Title: Kryptolebias marmoratus T-complex protein 1 subunit beta (XP_017295855.1)

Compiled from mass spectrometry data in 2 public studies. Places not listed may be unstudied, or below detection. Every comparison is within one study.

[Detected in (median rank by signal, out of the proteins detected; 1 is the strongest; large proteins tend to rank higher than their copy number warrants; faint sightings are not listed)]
- forebrain	rank 460 of 1200 (1 study)
- liver	rank 400 of 800 (1 study)
- brain	rank 440 of 810 (1 study)